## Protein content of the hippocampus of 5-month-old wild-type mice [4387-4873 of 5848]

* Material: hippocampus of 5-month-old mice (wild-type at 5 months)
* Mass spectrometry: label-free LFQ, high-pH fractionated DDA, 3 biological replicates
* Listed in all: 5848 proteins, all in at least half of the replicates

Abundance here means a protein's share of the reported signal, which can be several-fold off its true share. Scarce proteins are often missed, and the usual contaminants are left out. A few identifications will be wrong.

gene_name,accession,abundance (ppm),detected_in
Ralyl,Q8BTF8,3.8,3/3
Pik3cb,Q8BTI9,3.7,3/3
Syt13,Q9EQT6,3.7,3/3
Smim20,D3Z7Q2,3.7,3/3
Cdkn2aip,Q8BI72,3.7,3/3
Cp,Q61147,3.7,3/3
Fam151b,D3YUE4,3.7,3/3
Gale,Q8R059,3.7,3/3
Ipo11,Q8K2V6,3.7,3/3
Unc80,Q8BLN6,3.7,2/3
Mrpl58,Q8R035,3.7,3/3
Vps4b,P46467,3.7,3/3
Mrpl53,Q9D1H8,3.7,3/3
Zfand2b,Q91X58,3.7,3/3
Ptn,P63089,3.7,3/3
Ccdc28a,Q3UFK1,3.7,3/3
Aass,Q99K67,3.7,3/3
Smchd1,Q6P5D8,3.7,3/3
Pts,Q9R1Z7,3.7,3/3
Ctif,Q6PEE2,3.7,3/3
Dhx57,Q6P5D3,3.7,3/3
Stard10,Q9JMD3,3.7,3/3
Daglb,Q91WC9,3.7,3/3
Pcid2,Q8BFV2,3.6,3/3
Decr2,Q9WV68,3.6,3/3
Mindy2,Q6PDI6,3.6,3/3
Phf5a,P83870,3.6,3/3
Cmtr1,Q9DBC3,3.6,3/3
Stx5,Q8K1E0,3.6,3/3
Yes1,Q04736,3.6,3/3
Aup1,P70295,3.6,3/3
Lama4,P97927,3.6,3/3
Napepld,Q8BH82,3.6,3/3
Commd5,Q8R395,3.6,3/3
Hivep2,Q3UHF7,3.6,2/3
Ptar1,E9QAB6,3.6,3/3
Cux1,P53564,3.6,3/3
Mief1,Q8BGV8,3.6,3/3
Pnpla6,Q3TRM4,3.6,3/3
Tmem41b,Q8K1A5,3.6,3/3
Atpaf2,Q91YY4,3.6,3/3
Med23,Q80YQ2,3.6,3/3
Jph4,Q76JQ0,3.6,3/3
Mrps10,Q80ZK0,3.6,3/3
Ogfod1,Q3U0K8,3.6,3/3
Arhgap17,Q3UIA2,3.6,2/3
Rabepk,Q8VCH5,3.6,3/3
Mavs,Q8VCF0,3.6,3/3
Mef2d,Q63943,3.6,3/3
Cuedc2,Q9CXX9,3.6,3/3
Slc18a2,Q8BRU6,3.6,3/3
Sec14l1,A8Y5H7,3.6,3/3
Gjb6,P70689,3.6,3/3
Armh3,Q6PD19,3.6,3/3
Plscr3,Q9JIZ9,3.6,3/3
Ttbk1,Q6PCN3,3.6,3/3
Tmem222,Q8BVA2,3.6,3/3
Gab1,Q9QYY0,3.5,3/3
Cep55,Q8BT07,3.5,2/3
Osbpl10,S4R1M9,3.5,3/3
Tmem50b,Q9D1X9,3.5,3/3
Crppa,Q5RJG7,3.5,3/3
Snx25,Q3ZT31,3.5,3/3
Riok1,Q922Q2,3.5,3/3
Uros,P51163,3.5,3/3
Tmem63b,Q3TWI9,3.5,3/3
Commd4,Q9CQ02,3.5,3/3
Wdr5,P61965,3.5,3/3
Parn,Q8VDG3,3.5,3/3
Rigi,Q6Q899,3.5,2/3
Zc3h15,Q3TIV5,3.5,3/3
Tbl1x,Q9QXE7,3.5,3/3
Ccdc85c,E9Q6B2,3.5,2/3
Cfap20,Q8BTU1,3.5,3/3
Grk3,Q3UYH7,3.5,3/3
Fam234a,Q8C0Z1,3.5,3/3
Nsg2,P47759,3.5,3/3
Sdhaf2,Q8C6I2,3.5,3/3
Mrps21,P58059,3.5,3/3
Gabra4,Q9D6F4,3.5,3/3
Slitrk1,Q810C1,3.5,3/3
Kirrel3,Q8BR86,3.5,3/3
Ppp1r3f,Q9JIG4,3.4,3/3
Kif21b,Q9QXL1,3.4,3/3
Cog7,Q3UM29,3.4,3/3
Lamb1,P02469,3.4,3/3
Pi4kb,Q8BKC8,3.4,3/3
Nqo1,Q64669,3.4,3/3
Zdhhc17,Q80TN5,3.4,3/3
Amt,Q8CFA2,3.4,3/3
Uevld,Q3U1V6,3.4,3/3
Suds3,Q8BR65,3.4,3/3
Sema4d,O09126,3.4,3/3
Lsm12,Q9D0R8,3.4,3/3
Nt5c1a,A3KFX0,3.4,3/3
Incenp,Q9WU62,3.4,2/3
Rnf11,Q9QYK7,3.4,3/3
Rfc5,Q9D0F6,3.4,3/3
Grik3,B1AS29,3.4,3/3
Adi1,Q99JT9,3.4,3/3
Apod,P51910,3.4,3/3
Tax1bp1,Q3UKC1,3.4,3/3
Zbtb18,Q9WUK6,3.4,3/3
Rnf170,Q8CBG9,3.4,3/3
Agtpbp1,Q641K1,3.4,3/3
Lsm6,P62313,3.4,3/3
Nos1ap,Q9D3A8,3.4,3/3
Irgm1,Q60766,3.4,3/3
Slc5a3,Q9JKZ2,3.4,3/3
Zc3h7b,F8VPP8,3.3,3/3
Sf3b5,Q923D4,3.3,3/3
Gas2l1,Q8JZP9,3.3,3/3
Trip11,E9Q512,3.3,2/3
Mrpl14,Q9D1I6,3.3,3/3
Smc5,Q8CG46,3.3,3/3
C1ql3,Q9ESN4,3.3,3/3
Oxnad1,Q8VE38,3.3,3/3
Mrpl47,Q8K2Y7,3.3,3/3
Xrn1,P97789,3.3,3/3
Gkap1,Q9JMB0,3.3,3/3
Abca2,P41234,3.3,3/3
Bnip3l,Q9Z2F7,3.3,3/3
Wdr24,Q8CFJ9,3.3,3/3
Lrrc8b,Q5DU41,3.3,3/3
Mta3,Q924K8,3.3,3/3
Ankrd46,Q8BTZ5,3.3,3/3
Nol11,Q8BJW5,3.3,2/3
Olfm2,Q8BM13,3.3,3/3
P33monox,Q9DBN4,3.3,3/3
Cnot11,Q9CWN7,3.3,3/3
Zcchc8,Q9CYA6,3.3,3/3
Irs2,P81122,3.3,3/3
Slc25a19,Q9DAM5,3.3,3/3
Adhfe1,Q8R0N6,3.3,3/3
Dhx8,A2A4P0,3.3,3/3
Akt2,Q60823,3.3,3/3
Tmem201,A2A8U2,3.3,3/3
Cnpy3,Q9DAU1,3.3,3/3
Jagn1,Q5XKN4,3.3,2/3
Mapkap1,Q8BKH7,3.3,3/3
Stx18,Q8VDS8,3.3,3/3
Pdcl,Q9DBX2,3.3,3/3
Dennd5b,A2RSQ0,3.3,3/3
Pigu,Q8K358,3.3,3/3
Osbpl9,A2A8Z1,3.3,3/3
Cstf3,Q99LI7,3.3,3/3
Derl2,Q8BNI4,3.3,2/3
Eny2,Q9JIX0,3.2,3/3
Jcad,Q5DTX6,3.2,3/3
Rbm26,Q6NZN0,3.2,3/3
Gan,Q8CA72,3.2,3/3
Nckap1l,Q8K1X4,3.2,3/3
Nub1,P54729,3.2,3/3
Vezt,Q3ZK22,3.2,3/3
Psen1,P49769,3.2,3/3
Efnb1,P52795,3.2,3/3
Mlst8,Q9DCJ1,3.2,3/3
Rufy1,Q8BIJ7,3.2,3/3
Amigo1,Q80ZD8,3.2,3/3
Def6,Q8C2K1,3.2,2/3
Cnih3,Q6ZWS4,3.2,2/3
Vars2,Q3U2A8,3.2,3/3
Tbcel,Q8C5W3,3.2,3/3
Tmem94,Q7TSH8,3.2,3/3
Lpcat1,Q3TFD2,3.2,3/3
Cldn12,Q9ET43,3.2,3/3
Gabpa,Q00422,3.2,3/3
Mfge8,Q3TDU5,3.2,3/3
Derl1,Q99J56,3.2,3/3
Abhd17c,Q8VCV1,3.2,3/3
Sumo2,P61957,3.2,2/3
Csf1r,Q3U4N8,3.2,2/3
Phospho1,Q8R2H9,3.2,3/3
Nrip2,Q9JHR9,3.2,3/3
Sidt1,Q6AXF6,3.2,3/3
Acvr1b,Q61271,3.2,3/3
Tmcc3,Q8R310,3.2,3/3
Fam117b,Q3U3E2,3.2,2/3
Lrrc20,Q8CI70,3.2,3/3
Rftn1,Q6A0D4,3.2,3/3
Mctp1,E9PV86,3.2,3/3
Bcl11b,Q99PV8,3.2,3/3
Cdk5r1,P61809,3.2,2/3
Sirt3,Q8R104,3.1,3/3
Anapc2,Q8BZQ7,3.1,3/3
D17h6s53e,Q9Z1R4,3.1,3/3
Ehd2,Q8BH64,3.1,3/3
Sco2,Q8VCL2,3.1,3/3
Lrrfip2,Q91WK0,3.1,3/3
Smndc1,Q8BGT7,3.1,3/3
Gm20441,G3UYJ7,3.1,3/3
Mon1a,Q6PDG8,3.1,3/3
Ptp4a1,Q63739,3.1,2/3
Acox3,Q9EPL9,3.1,3/3
Pla2g15,Q8VEB4,3.1,3/3
Rnf20,Q5DTM8,3.1,3/3
Ndufaf5,A2APY7,3.1,3/3
Dennd5a,Q6PAL8,3.1,3/3
Tmub1,Q9JMG3,3.1,2/3
Maged1,Q9QYH6,3.1,3/3
Nhp2,Q9CRB2,3.1,3/3
Txndc9,Q9CQ79,3.1,3/3
Fcho2,Q3UQN2,3.1,3/3
Nop10,Q9CQS2,3.1,3/3
Spcs3,Q9D365,3.1,3/3
Nrip3,Q9JJR9,3.1,3/3
Tbc1d4,Q8BYJ6,3.1,3/3
Usp20,Q8C6M1,3.1,3/3
Xrcc1,Q60596,3.1,3/3
Mrps18b,Q99N84,3.1,3/3
Lbr,Q3U9G9,3,3/3
Top2a,Q01320,3,3/3
Depdc5,P61460,3,3/3
Arhgef25,Q9CWR0,3,3/3
Nucb2,P81117,3,3/3
Arl5a/Arl5b,Q80ZU0,3,3/3
Bid,P70444,3,2/3
Tma7,Q8K003,3,2/3
Rapgefl1,Q68EF8,3,3/3
Scamp2,Q9ERN0,3,3/3
Uap1,Q91YN5,3,3/3
Nkrf,Q8BY02,3,2/3
Mrpl55,Q9CZ83,3,3/3
Cherp,Q8CGZ0,3,3/3
Sat2,Q6P8J2,3,3/3
Ube2h,P62257,3,3/3
Ptdss2,Q9Z1X2,3,3/3
Lmtk2,Q3TYD6,3,3/3
Uprt,B1AVZ0,3,3/3
Ythdf1,P59326,3,3/3
Ppp1r8,Q8R3G1,3,3/3
Hdhd5,Q91WM2,3,3/3
Myl6b,Q8CI43,3,3/3
Cldn10,Q9Z0S6,3,3/3
Slc25a40,Q8BGP6,2.9,3/3
Gabra3,P26049,2.9,3/3
Anks1a,P59672,2.9,2/3
Zfyve26,Q5DU37,2.9,3/3
Acot8,P58137,2.9,3/3
Selenof,Q9ERR7,2.9,3/3
Tmeff1,Q6PFE7,2.9,2/3
Bod1l,E9Q6J5,2.9,3/3
Gca,Q8VC88,2.9,3/3
Pqbp1,Q91VJ5,2.9,3/3
Bag4,Q8CI61,2.9,3/3
Lhpp,Q9D7I5,2.9,2/3
Lamtor5,Q9D1L9,2.9,2/3
Itga7,Q61738,2.9,3/3
Prrc2b,Q7TPM1,2.9,3/3
Dzip3,Q7TPV2,2.9,3/3
Thumpd3,P97770,2.9,3/3
Wdr6,Q99ME2,2.9,3/3
Slc5a7,Q8BGY9,2.9,3/3
Ugt8,Q64676,2.9,3/3
Cebpz,P53569,2.9,2/3
Slc12a4,Q9JIS8,2.9,3/3
Mknk1,O08605,2.9,2/3
Minpp1,Q9Z2L6,2.9,3/3
Snx18,Q91ZR2,2.9,3/3
Fdx2,Q9CPW2,2.9,3/3
Nacc1,Q7TSZ8,2.9,2/3
Ercc3,P49135,2.9,2/3
Erbb4,Q61527,2.9,3/3
Mrpl54,Q9CPW3,2.9,3/3
Ptprt,Q99M80,2.9,3/3
Ncapd3,Q6ZQK0,2.9,3/3
Igf1r,Q60751,2.9,3/3
Mbnl1,Q9JKP5,2.9,3/3
Cnot10,Q8BH15,2.9,3/3
Pcdh10,Q925I8,2.8,3/3
Cldnd1,Q9CQX5,2.8,3/3
Impdh1,P50096,2.8,3/3
Arfgap3,Q9D8S3,2.8,3/3
Taok3,Q8BYC6,2.8,3/3
Tmed8,Q3UHI4,2.8,3/3
Mrpl16,Q99N93,2.8,3/3
Pla2g6,P97819,2.8,3/3
Ccdc43,Q9CR29,2.8,3/3
Pon2,Q62086,2.8,3/3
Fbxw11,Q5SRY7,2.8,2/3
Mical1,Q8VDP3,2.8,3/3
Mvd,Q99JF5,2.8,2/3
Mrpl3,Q99N95,2.8,3/3
Wdr18,Q4VBE8,2.8,3/3
Pde11a,P0C1Q2,2.8,3/3
Gfra1,P97785,2.8,3/3
Rmdn2,Q8BSE0,2.8,2/3
Mycbp,Q9EQS3,2.8,3/3
Cog3,Q8CI04,2.8,3/3
Csad,Q9DBE0,2.8,3/3
Mrps17,Q9CQE3,2.8,2/3
Mmgt1,Q8K273,2.8,2/3
Csnk1g1,Q8BTH8,2.8,3/3
Abcd2,Q61285,2.8,3/3
Mpv17,P19258,2.8,3/3
Hdac5,Q9Z2V6,2.8,3/3
Syvn1,Q9DBY1,2.8,3/3
Sncg,Q9Z0F7,2.8,3/3
Gopc,Q8BH60,2.8,3/3
Lmf1,Q3U3R4,2.8,3/3
Mterf2,Q8BKY8,2.8,3/3
Dcp1a,Q91YD3,2.8,3/3
Frmd4a,Q8BIE6,2.8,3/3
Serpinh1,P19324,2.8,3/3
Polr3c,Q9D483,2.8,2/3
Mmp17,Q9R0S3,2.8,3/3
Ankrd13d,Q6PD24,2.8,3/3
Arhgap33,Q80YF9,2.8,3/3
Rusf1,Q91W34,2.8,3/3
Gemin5,Q8BX17,2.7,3/3
Ndufaf6,A2AIL4,2.7,3/3
Spats2,Q8K1N4,2.7,2/3
Map4k2,Q61161,2.7,3/3
Mlip,Q5FW52,2.7,3/3
Arb2a,Q3TNH5,2.7,2/3
Mboat2,Q8R3I2,2.7,3/3
Rhof,Q8BYP3,2.7,3/3
Cab39l,Q9DB16,2.7,3/3
Nek9,Q8K1R7,2.7,3/3
Hapln3,Q80WM5,2.7,3/3
Kcnt1,Q6ZPR4,2.7,3/3
Hddc3,Q9D114,2.7,2/3
Hsd17b7,O88736,2.7,3/3
Serinc5,Q8BHJ6,2.7,3/3
Shisa9,Q9CZN4,2.7,3/3
Scaper,B2RXS3,2.7,3/3
Uvrag,Q8K245,2.7,3/3
Kcnq3,Q8K3F6,2.7,3/3
Cx3cl1,O35188,2.7,3/3
Slc25a44,Q8BGF9,2.7,3/3
Dhx16,G3X8X0,2.7,3/3
Slc33a1,Q99J27,2.7,3/3
Unk,Q8BL48,2.7,2/3
Serpina3n,G3X8T9,2.7,3/3
Ttc3,O88196,2.7,3/3
Clcn2,Q9R0A1,2.7,3/3
Rprd2,Q6NXI6,2.7,3/3
Tubgcp4,Q9D4F8,2.7,3/3
Sipa1l2,Q80TE4,2.7,3/3
Nudt14,Q9D142,2.7,2/3
Ercc6l,Q8BHK9,2.7,3/3
Sardh,Q99LB7,2.6,3/3
Rit2,P70425,2.6,3/3
Eno3,P21550,2.6,2/3
Ldah,Q8BVA5,2.6,3/3
Cdc27,A2A6Q5,2.6,3/3
Smpd2,O70572,2.6,3/3
Q6PIU9,Q6PIU9,2.6,2/3
Osbpl3,Q80UX3,2.6,3/3
Kif3c,O35066,2.6,3/3
Stx17,Q9D0I4,2.6,3/3
Fgfr1op2,Q9CRA9,2.6,3/3
Septin10,Q8C650,2.6,3/3
Usp30,Q3UN04,2.6,3/3
Zbtb20,Q8K0L9,2.6,3/3
Pabpn1,Q8CCS6,2.6,2/3
Clstn3,Q99JH7,2.6,3/3
Angel2,Q8K1C0,2.6,2/3
Sdf2l1,Q9ESP1,2.6,3/3
Adarb1,Q91ZS8,2.6,3/3
Saal1,Q9D2C2,2.6,3/3
Mrps16,Q9CPX7,2.6,3/3
Gtf2f1,Q3THK3,2.6,3/3
Pcif1,P59114,2.6,3/3
Nab2,Q61127,2.6,2/3
Irf2bp1,Q8R3Y8,2.6,3/3
Ankh,Q9JHZ2,2.6,3/3
Pltp,P55065,2.6,2/3
Alg10b,Q3UGP8,2.6,3/3
Ubr2,Q6WKZ8,2.6,3/3
Gtf3c5,Q8R2T8,2.6,2/3
Supt16h,Q920B9,2.5,3/3
Fubp3,A2AJ72,2.5,3/3
Fbxo42,Q6PDJ6,2.5,3/3
Crybg3,Q80W49,2.5,2/3
Rbm22,Q8BHS3,2.5,3/3
Fhit,O89106,2.5,3/3
Fer,P70451,2.5,3/3
Tmppe,D3Z286,2.5,3/3
Cc2d1b,Q8BRN9,2.5,3/3
Rrp1b,Q91YK2,2.5,2/3
Arid1a,A2BH40,2.5,3/3
Cnot3,Q8K0V4,2.5,2/3
Ubtd2,Q6PGH0,2.5,3/3
Stn1,Q8K2X3,2.5,3/3
Rims3,Q80U57,2.5,3/3
Chd8,Q09XV5,2.5,3/3
Rtn4r,Q99PI8,2.5,3/3
Rictor,Q6QI06,2.5,3/3
Hmg20a,Q9DC33,2.5,3/3
Mtmr3,Q8K296,2.5,3/3
Tarbp1,E9Q368,2.5,2/3
Larp7,Q05CL8,2.5,3/3
Cpsf2,O35218,2.5,3/3
Erap1,Q9EQH2,2.5,3/3
S1pr5,Q91X56,2.5,3/3
Lsm14b,Q8CGC4,2.5,3/3
N4bp1,Q6A037,2.5,2/3
Akap8l,Q9R0L7,2.4,3/3
Pex16,Q91XC9,2.4,3/3
Gigyf2,Q6Y7W8,2.4,3/3
Stau2,Q8CJ67,2.4,2/3
Ostf1,Q62422,2.4,3/3
Pcmtd1,P59913,2.4,3/3
Unc119b,Q8C4B4,2.4,3/3
Lrrtm4,Q80XG9,2.4,3/3
Slc43a2,Q8CGA3,2.4,3/3
Nudt9,Q8BVU5,2.4,3/3
Arc,Q9WV31,2.4,3/3
Slc38a7,Q8BWH0,2.4,2/3
Cog5,Q8C0L8,2.4,3/3
Psd2,Q6P1I6,2.4,3/3
Pdcl3,Q8BVF2,2.4,3/3
Tnfrsf21,Q9EPU5,2.4,3/3
Lrfn3,Q8BLY3,2.4,3/3
Nudt16l1,Q8VHN8,2.4,3/3
Sec24a,Q3U2P1,2.4,3/3
Dnajc19,Q9CQV7,2.4,2/3
Igsf9b,E9PZ19,2.4,3/3
Pcbd1,P61458,2.4,2/3
Xrcc6,P23475,2.4,3/3
Prpf38a,Q4FK66,2.4,3/3
Pld2,P97813,2.4,3/3
Ubl5,Q9EPV8,2.4,2/3
Baz1b,Q9Z277,2.4,3/3
Gprasp2,Q8BUY8,2.4,2/3
Prpf4,Q9DAW6,2.4,3/3
Ctsk,P55097,2.4,3/3
Exd2,Q8VEG4,2.4,3/3
Mrtfa,Q8K4J6,2.4,3/3
Phkg1,P07934,2.4,3/3
Dnajc30,P59041,2.4,3/3
Slc7a2,P18581,2.4,3/3
Iah1,Q9DB29,2.4,3/3
Cog1,Q9Z160,2.4,3/3
Trip10,Q8CJ53,2.4,2/3
Rdh13,Q8CEE7,2.3,3/3
Ltn1,Q6A009,2.3,3/3
Smpd4,Q6ZPR5,2.3,3/3
Cog4,Q8R1U1,2.3,3/3
Runx2,Q08775,2.3,2/3
Slc38a1,Q8K2P7,2.3,3/3
Kif1b,Q60575,2.3,3/3
Ppm1l,Q8BHN0,2.3,3/3
Ablim3,Q69ZX8,2.3,3/3
Serpina3k,P07759,2.3,3/3
Arid1b,E9Q4N7,2.3,3/3
Klhl26,Q8BGY4,2.3,3/3
Tnrc6b,Q8BKI2,2.3,3/3
Mzt2,Q9CQ25,2.3,3/3
Snx9,Q91VH2,2.3,3/3
Cpeb4,Q7TN98,2.3,3/3
Gna12,P27600,2.3,3/3
Ndufaf7,Q9CWG8,2.3,3/3
Get1,Q8K0D7,2.3,3/3
Ncaph,Q8C156,2.3,2/3
Abcb11,Q9QY30,2.3,2/3
Sorbs3,Q9R1Z8,2.3,3/3
Tnk2,O54967,2.3,2/3
Borcs6,Q9D6W8,2.3,3/3
Entpd1,P55772,2.3,3/3
Fgf1,P61148,2.3,3/3
Ilkap,Q8R0F6,2.3,3/3
Ublcp1,Q8BGR9,2.3,3/3
Tspan15,F7BWT7,2.3,3/3
Abca3,Q6AXE3,2.3,3/3
Hspa14,Q99M31,2.3,3/3
Cnnm3,Q32NY4,2.3,3/3
Ppp1r37,Q8BKR5,2.3,3/3
Ifit3b,E9PV48,2.3,2/3
Fbxl18,Q3U4A0,2.3,3/3
Ssu72,Q9CY97,2.3,3/3
Ngly1,Q9JI78,2.3,3/3
Ankle2,Q6P1H6,2.3,3/3
Chrm4,P32211,2.3,2/3
Prelp,Q9JK53,2.3,3/3
Slc12a6,Q924N4,2.3,3/3
Sigmar1,O55242,2.3,3/3
Kif20b,Q80WE4,2.3,2/3
Ttc38,A3KMP2,2.3,3/3
Larp4b,Q6A0A2,2.2,3/3
Ube2j1,Q9JJZ4,2.2,3/3
Tacc2,Q9JJG0,2.2,2/3
Atp9b,P98195,2.2,3/3
Q9D9H8,Q9D9H8,2.2,3/3
Nob1,Q8BW10,2.2,3/3
Serpina3h,Q3U1B7,2.2,3/3